Chromosome 1 C9orf78 homolog (C1H9orf78), Sus scrofa [F1RQE0]

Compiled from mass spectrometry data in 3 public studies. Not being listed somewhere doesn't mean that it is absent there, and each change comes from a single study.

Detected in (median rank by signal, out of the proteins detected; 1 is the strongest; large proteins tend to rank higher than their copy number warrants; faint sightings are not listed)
• endometrium; rank 3400 of 5100 (1 study)
• anterior pituitary cells; rank 3800 of 6400 (1 study)
• pancreas; rank 3800 of 6000 (1 study)